MPL – Thrombopoietin receptor, Homo sapiens [P40238]

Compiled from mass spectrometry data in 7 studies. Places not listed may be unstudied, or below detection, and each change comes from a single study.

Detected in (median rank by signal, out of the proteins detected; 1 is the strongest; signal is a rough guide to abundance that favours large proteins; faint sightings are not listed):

  blood platelets  no. 2000 of 3700 (2 studies, 1400 to 2600)
  platelets  no. 2200 of 3500 (4 studies, 1700 to 2200)
  HEL cells  no. 3600 of 5500 (1 study)

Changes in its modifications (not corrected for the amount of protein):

  S531 phosphorylation (P40238): CRP-XL (10 µg/ml, 5 min) vs resting — washed blood platelets from healthy adult volunteers — 1.5× lower (n=5)